# crmp1 – Dihydropyrimidinase-related protein 1 isoform X1 in Danio rerio

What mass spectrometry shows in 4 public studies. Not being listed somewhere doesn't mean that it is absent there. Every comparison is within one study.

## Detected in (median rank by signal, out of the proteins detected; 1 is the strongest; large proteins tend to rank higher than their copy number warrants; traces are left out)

- eye	rank 350 of 2700 (1 study)
- larva	rank 540 of 6000 (1 study)
- tectum and habenula	rank 340 of 720 (1 study)
- telencephalon	rank 360 of 700 (1 study)
- medulla oblongata	rank 360 of 580 (1 study)
- embryo	rank 2400 of 7700 (1 study)

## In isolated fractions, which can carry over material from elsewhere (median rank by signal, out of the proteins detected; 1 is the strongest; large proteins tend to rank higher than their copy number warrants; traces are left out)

- retina photoreceptors, outer segments	rank 110 of 1000 (1 study)